== Oryza sativa Os02g0754300, Large ribosomal subunit protein uL29c ==

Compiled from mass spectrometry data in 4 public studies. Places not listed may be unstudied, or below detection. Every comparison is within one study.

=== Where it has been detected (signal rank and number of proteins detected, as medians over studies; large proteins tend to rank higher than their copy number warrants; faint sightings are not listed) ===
leaf  rank 1000 of 6800 (2 studies, 790 to 1300)
seedling  rank 990 of 4200 (1 study)
shoot (Oryza sativa with Rhizoctonia solani)  rank 1500 of 4300 (1 study)
shoot  rank 1500 of 4300 (1 study)